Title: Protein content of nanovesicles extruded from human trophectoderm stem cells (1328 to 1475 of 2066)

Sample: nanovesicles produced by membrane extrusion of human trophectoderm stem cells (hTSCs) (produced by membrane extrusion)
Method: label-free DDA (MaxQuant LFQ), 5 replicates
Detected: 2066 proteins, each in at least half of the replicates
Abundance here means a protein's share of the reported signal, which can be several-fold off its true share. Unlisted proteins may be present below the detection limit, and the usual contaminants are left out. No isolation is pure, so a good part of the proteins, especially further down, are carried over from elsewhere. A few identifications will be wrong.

RNA-binding protein 39 (RBM39): 62 ppm, known location: nucleus; TATA-binding protein-associated factor 2N (TAF15): 62 ppm, known location: nucleus and cytoplasm; F-actin-capping protein subunit beta (CAPZB): 62 ppm; V-type proton ATPase 116 kDa subunit a 1 (ATP6V0A1): 62 ppm, known location: cytoplasmic vesicle and clathrin-coated vesicle membrane; Elongin-C (ELOC): 62 ppm, known location: nucleus; 7-dehydrocholesterol reductase (DHCR7): 62 ppm, known location: endoplasmic reticulum; RNA-binding protein EWS (EWSR1): 61 ppm, known location: nucleus and cytoplasm; Peroxiredoxin-like 2A (PRXL2A): 61 ppm, known location: cytoplasm and secreted; Septin-6 (SEPTIN6): 61 ppm, known location: cytoplasm and cytoskeleton; Thioredoxin-related transmembrane protein 1 (TMX1): 61 ppm, known location: endoplasmic reticulum and mitochondrion; Complex I assembly factor ACAD9, mitochondrial (ACAD9): 61 ppm, known location: mitochondrion; Nuclear pore complex protein Nup98-Nup96 (NUP98): 61 ppm, known location: nucleus and nuclear pore complex; Ribonuclease inhibitor (RNH1): 61 ppm, known location: cytoplasm and nucleus; E3 ubiquitin-protein ligase listerin (LTN1): 61 ppm, known location: cytoplasm and cytosol; Glyoxylate reductase/hydroxypyruvate reductase (GRHPR): 61 ppm; E3 ubiquitin-protein ligase TRIM21 (TRIM21): 60 ppm, known location: cytoplasm and cytoplasmic vesicle; Phosphoacetylglucosamine mutase (PGM3): 60 ppm.
2',3'-cyclic-nucleotide 3'-phosphodiesterase (CNP): 60 ppm, known location: membrane and melanosome; CD99 antigen (CD99): 60 ppm, known location: membrane; Ethanolaminephosphotransferase 1 (SELENOI): 60 ppm, known location: endoplasmic reticulum; Proteasome subunit beta type-4 (PSMB4): 60 ppm, known location: cytoplasm and nucleus; Glutaryl-CoA dehydrogenase, mitochondrial (GCDH): 60 ppm, known location: mitochondrion; 26S proteasome non-ATPase regulatory subunit 12 (PSMD12): 60 ppm; Protein mono-ADP-ribosyltransferase PARP14 (PARP14): 60 ppm, known location: nucleus and cytoplasm; Probable ATP-dependent RNA helicase DDX6 (DDX6): 59 ppm, known location: cytoplasm and p-body; Cysteine--tRNA ligase, cytoplasmic (CARS1): 59 ppm, known location: cytoplasm; Large ribosomal subunit protein uL1m (MRPL1): 59 ppm, known location: mitochondrion; Guanine nucleotide-binding protein subunit alpha-11 (GNA11): 59 ppm, known location: cell membrane and cytoplasm; Ubiquinol-cytochrome c reductase complex assembly factor 1 (UQCC1): 59 ppm, known location: mitochondrion and cytoplasmic vesicle; MAP7 domain-containing protein 1 (MAP7D1): 59 ppm, known location: cytoplasm and cytoskeleton; Mitogen-activated protein kinase kinase kinase kinase 4 (MAP4K4): 58 ppm, known location: cytoplasm; Sister chromatid cohesion protein PDS5 homolog A (PDS5A): 58 ppm, known location: nucleus; Alpha-1,6-mannosyl-glycoprotein 2-beta-N-acetylglucosaminyltransferase (MGAT2): 58 ppm, known location: Golgi; Dihydroorotate dehydrogenase (quinone), mitochondrial (DHODH): 58 ppm, known location: mitochondrion.
Putative hydroxypyruvate isomerase (HYI): 58 ppm; Kinesin light chain 1 (KLC1): 58 ppm, known location: cell projection and growth cone; Proton-coupled zinc antiporter SLC30A9, mitochondrial (SLC30A9): 58 ppm, known location: mitochondrion and nucleus; Delta-1-pyrroline-5-carboxylate dehydrogenase, mitochondrial (ALDH4A1): 58 ppm, known location: mitochondrion; Ubiquitin carboxyl-terminal hydrolase 24 (USP24): 58 ppm; Phosphatidate cytidylyltransferase 2 (CDS2): 58 ppm, known location: endoplasmic reticulum; Melanoma-associated antigen D2 (MAGED2): 57 ppm; Uveal autoantigen with coiled-coil domains and ankyrin repeats (UACA): 57 ppm, known location: nucleus and cytoplasm; Inorganic pyrophosphatase 2, mitochondrial (PPA2): 57 ppm, known location: mitochondrion; Oxysterol-binding protein-related protein 8 (OSBPL8): 57 ppm, known location: endoplasmic reticulum and nucleus; Small nuclear ribonucleoprotein Sm D2 (SNRPD2): 57 ppm, known location: cytoplasm and cytosol; MARCKS-related protein (MARCKSL1): 57 ppm, known location: cytoplasm and cytoskeleton; G-rich sequence factor 1 (GRSF1): 57 ppm, known location: mitochondrion and cytoplasm; 26S proteasome non-ATPase regulatory subunit 14 (PSMD14): 57 ppm; Poliovirus receptor (PVR): 57 ppm, known location: cell membrane and secreted; Protein FAM3C (FAM3C): 57 ppm, known location: secreted and cytoplasmic vesicle; Protein YIPF3 (YIPF3): 57 ppm, known location: cell membrane and cytoplasm.
High mobility group protein B3 (HMGB3): 56 ppm, known location: nucleus and chromosome; Proliferating cell nuclear antigen (PCNA): 56 ppm, known location: nucleus; Clustered mitochondria protein homolog (CLUH): 56 ppm, known location: cytoplasm and cytoplasmic granule; ADP-ribosylation factor-like protein 1 (ARL1): 56 ppm, known location: Golgi and membrane; Golgin subfamily B member 1 (GOLGB1): 56 ppm, known location: Golgi; Protein transport protein Sec23B (SEC23B): 56 ppm, known location: cytoplasmic vesicle and copii-coated vesicle membrane; Low-density lipoprotein receptor-related protein 10 (LRP10): 56 ppm, known location: membrane and coated pit; Golgin subfamily A member 2 (GOLGA2): 56 ppm, known location: Golgi and endoplasmic reticulum; Aladin (AAAS): 56 ppm, known location: nucleus and nuclear pore complex; Spliceosome RNA helicase DDX39B (DDX39B): 56 ppm, known location: nucleus and cytoplasm; Large ribosomal subunit protein mL38 (MRPL38): 56 ppm, known location: mitochondrion; Probable ATP-dependent RNA helicase DDX23 (DDX23): 56 ppm, known location: nucleus and chromosome; Metalloproteinase inhibitor 3 (TIMP3): 55 ppm, known location: secreted and extracellular space; Elongator complex protein 3 (ELP3): 55 ppm, known location: cytoplasm and nucleus; Thyroid receptor-interacting protein 6 (TRIP6): 55 ppm, known location: cytoplasm and cytoskeleton; Zinc finger RNA-binding protein (ZFR): 55 ppm, known location: nucleus and cytoplasm; General transcription factor II-I (GTF2I): 55 ppm, known location: cytoplasm and nucleus.
Apoptosis regulator BAX (BAX): 55 ppm, known location: mitochondrion and cytoplasm; Parkinson disease protein 7 (PARK7): 55 ppm, known location: cell membrane and cytoplasm; N-terminal kinase-like protein (SCYL1): 55 ppm, known location: cytoplasm and cytoskeleton; Signal recognition particle subunit SRP68 (SRP68): 55 ppm, known location: cytoplasm and nucleus; Tyrosine-protein phosphatase non-receptor type 23 (PTPN23): 55 ppm, known location: nucleus and cytoplasm; Sister chromatid cohesion protein PDS5 homolog B (PDS5B): 55 ppm, known location: nucleus; Anthrax toxin receptor 2 (ANTXR2): 55 ppm, known location: cell membrane and endoplasmic reticulum; E3 ubiquitin-protein ligase MYCBP2 (MYCBP2): 55 ppm, known location: nucleus and cell projection; NADH dehydrogenase [ubiquinone] 1 alpha subcomplex subunit 11 (NDUFA11): 54 ppm, known location: mitochondrion; Protein phosphatase 3 catalytic subunit alpha (PPP3CA): 54 ppm, known location: cytoplasm and cell membrane; Protein CASP (CUX1): 54 ppm, known location: Golgi; Intercellular adhesion molecule 1 (ICAM1): 54 ppm, known location: membrane; Dual specificity mitogen-activated protein kinase kinase 2 (MAP2K2): 54 ppm, known location: cytoplasm and membrane; Sigma non-opioid intracellular receptor 1 (SIGMAR1): 54 ppm, known location: nucleus and cytoplasmic vesicle; Mitochondrial import inner membrane translocase subunit Tim23 (TIMM23/TIMM23B): 54 ppm, known location: mitochondrion; Heterogeneous nuclear ribonucleoprotein A0 (HNRNPA0): 54 ppm, known location: nucleus; Vacuolar protein sorting-associated protein VTA1 homolog (VTA1): 54 ppm, known location: cytoplasm and endosome membrane.
Striatin (STRN): 53 ppm, known location: cytoplasm and membrane; Structural maintenance of chromosomes protein 2 (SMC2): 53 ppm, known location: nucleus and cytoplasm; SUN domain-containing protein 1 (SUN1): 53 ppm, known location: nucleus; RNA 3'-terminal phosphate cyclase (RTCA): 53 ppm, known location: nucleus and nucleoplasm; Signal recognition particle subunit SRP54 (SRP54): 53 ppm, known location: nucleus and cytoplasm; Dyslexia-associated protein KIAA0319-like protein (KIAA0319L): 53 ppm, known location: cytoplasmic granule membrane and Golgi; CCAAT/enhancer-binding protein zeta (CEBPZ): 53 ppm, known location: nucleus; Rab3 GTPase-activating protein non-catalytic subunit (RAB3GAP2): 53 ppm, known location: cytoplasm and endoplasmic reticulum; 14-3-3 protein eta (YWHAH): 53 ppm; Myosin phosphatase Rho-interacting protein (MPRIP): 53 ppm, known location: cytoplasm and cytoskeleton; Ephrin type-B receptor 2 (EPHB2): 53 ppm, known location: cell membrane and cell projection; E3 ubiquitin-protein ligase RBX1 (RBX1): 53 ppm, known location: cytoplasm and nucleus; Renin receptor (ATP6AP2): 52 ppm, known location: endoplasmic reticulum and lysosome; Large ribosomal subunit protein eL38 (RPL38): 52 ppm, known location: cytoplasm; L-xylulose reductase (DCXR): 52 ppm, known location: membrane; Nondiscriminating glutamyl-tRNA synthetase EARS2, mitochondrial (EARS2): 52 ppm, known location: mitochondrion; RNA transcription, translation and transport factor protein (RTRAF): 52 ppm, known location: nucleus and cytoplasm.
Splicing factor 3B subunit 3 (SF3B3): 52 ppm, known location: nucleus; Small COPII coat GTPase SAR1A (SAR1A): 52 ppm, known location: endoplasmic reticulum and Golgi; Propionyl-CoA carboxylase beta chain, mitochondrial (PCCB): 51 ppm, known location: mitochondrion; EH domain-containing protein 4 (EHD4): 51 ppm, known location: early endosome membrane and recycling endosome membrane; Casein kinase II subunit alpha' (CSNK2A2): 51 ppm, known location: nucleus and cytoplasm; Cell cycle control protein 50A (TMEM30A): 51 ppm, known location: membrane and cell membrane; Protein-tyrosine sulfotransferase 1 (TPST1): 51 ppm, known location: Golgi; Agrin (AGRN): 51 ppm; Ras GTPase-activating-like protein IQGAP3 (IQGAP3): 51 ppm; Nuclear pore complex protein Nup133 (NUP133): 51 ppm, known location: nucleus and nuclear pore complex; Transformer-2 protein homolog beta (TRA2B): 50 ppm, known location: nucleus; Acid ceramidase (ASAH1): 50 ppm, known location: lysosome and secreted; Glycogen synthase kinase-3 beta (GSK3B): 50 ppm, known location: cytoplasm and nucleus; RNA cytidine acetyltransferase (NAT10): 50 ppm, known location: nucleus and nucleolus; Alpha-1,6-mannosylglycoprotein 6-beta-N-acetylglucosaminyltransferase A (MGAT5): 50 ppm, known location: Golgi and secreted; SRSF protein kinase 1 (SRPK1): 50 ppm, known location: cytoplasm and nucleus; Protein kinase C iota type (PRKCI): 50 ppm, known location: cytoplasm and membrane.
Septin-10 (SEPTIN10): 50 ppm, known location: cytoplasm and cytoskeleton; Glutathione reductase, mitochondrial (GSR): 50 ppm, known location: mitochondrion and cytoplasm; SWI/SNF-related matrix-associated actin-dependent regulator of chromatin subfamily A member 4 (SMARCA4): 50 ppm, known location: nucleus; Tumor protein p63-regulated gene 1-like protein (TPRG1L): 50 ppm, known location: cytoplasmic vesicle and secretory vesicle; Beta-hexosaminidase subunit beta (HEXB): 50 ppm, known location: lysosome and cytoplasmic vesicle; Ras and Rab interactor 1 (RIN1): 50 ppm, known location: cytoplasm and membrane; Cadherin-13 (CDH13): 49 ppm, known location: cell membrane and cytoplasm; Type-1 angiotensin II receptor-associated protein (AGTRAP): 49 ppm, known location: endoplasmic reticulum and Golgi; S-adenosylhomocysteine hydrolase-like protein 1 (AHCYL1): 49 ppm, known location: endoplasmic reticulum and cytoplasm; Actin-binding LIM protein 3 (ABLIM3): 49 ppm, known location: cytoplasm; Patatin-like phospholipase domain-containing protein 6 (PNPLA6): 49 ppm, known location: endoplasmic reticulum; Protein FAM177A1 (FAM177A1): 49 ppm; Small ribosomal subunit protein mS34 (MRPS34): 49 ppm, known location: mitochondrion; Pleiotropic regulator 1 (PLRG1): 49 ppm, known location: nucleus; Exosome complex exonuclease RRP44 (DIS3): 49 ppm, known location: cytoplasm and nucleus; Vesicle transport through interaction with t-SNAREs homolog 1B (VTI1B): 49 ppm, known location: early endosome membrane and late endosome membrane; Exocyst complex component 2 (EXOC2): 49 ppm, known location: midbody and midbody ring.
Anoctamin-6 (ANO6): 49 ppm, known location: cell membrane; Rho-associated protein kinase 2 (ROCK2): 49 ppm, known location: cytoplasm and cell membrane; Transgelin (TAGLN): 49 ppm, known location: cytoplasm; Small ribosomal subunit protein uS10m (MRPS10): 49 ppm, known location: mitochondrion; DNA replication licensing factor MCM3 (MCM3): 49 ppm, known location: nucleus and chromosome; Matrix-remodeling-associated protein 5 (MXRA5): 48 ppm, known location: secreted; Ribosome biogenesis protein WDR12 (WDR12): 48 ppm, known location: nucleus and nucleolus; Zinc finger CCCH domain-containing protein 7B (ZC3H7B): 48 ppm, known location: nucleus; S-adenosylmethionine synthase isoform type-2 (MAT2A): 48 ppm; Glia-derived nexin (SERPINE2): 48 ppm, known location: secreted and extracellular space; Small ribosomal subunit protein mS26 (MRPS26): 48 ppm, known location: mitochondrion; 2-oxoisovalerate dehydrogenase subunit alpha, mitochondrial (BCKDHA): 48 ppm, known location: mitochondrion.